## Candida albicans ATP synthase subunit alpha (ATP1) [A0A1D8PDC4]

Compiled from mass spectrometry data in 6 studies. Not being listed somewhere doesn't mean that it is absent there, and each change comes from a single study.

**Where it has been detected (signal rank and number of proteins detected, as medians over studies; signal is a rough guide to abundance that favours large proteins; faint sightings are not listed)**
bone marrow-derived macrophages (Mus musculus with Candida albicans) | no. 70 of 9300 (1 study)
cultured cells | no. 46 of 3600 (3 studies, 27 to 54)

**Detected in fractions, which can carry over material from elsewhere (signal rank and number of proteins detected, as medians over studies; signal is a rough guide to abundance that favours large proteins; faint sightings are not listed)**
cultured cells, mitochondria | no. 1 of 2000 (1 study)
biofilm, extracellular vesicles | no. 53 of 400 (1 study)